== PA5362 HlyC/CorC family transporter, Pseudomonas aeruginosa ==

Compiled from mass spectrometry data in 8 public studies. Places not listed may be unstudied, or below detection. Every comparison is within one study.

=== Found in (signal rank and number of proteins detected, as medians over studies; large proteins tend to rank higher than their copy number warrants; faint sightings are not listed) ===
- cultured cells (Pseudomonas aeruginosa with Pseudomonas phage WCHPA-P1) [no. 1300 of 3400 (1 study)]
- cultured cells (Pseudomonas aeruginosa with Pseudomonas phage phiKZ) [no. 1500 of 3000 (2 studies, 1300 to 1700)]
- cultured cells [no. 1600 of 3100 (6 studies, 1200 to 2600)]

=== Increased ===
- carbenicillin (4 h) vs untreated 4 h control [Pseudomonas aeruginosa clinical isolate LESB58 grown in cation-adjusted Mueller-Hinton broth]: 1.9-fold (n=4)
- oxaborole-resistant mutant 10 vs wild type [Pseudomonas aeruginosa cultured in LB medium to early stationary phase]: 1.6-fold (n=4)
- oxaborole-resistant mutant 11 vs wild type [Pseudomonas aeruginosa cultured in LB medium to early stationary phase]: 1.7-fold (n=4)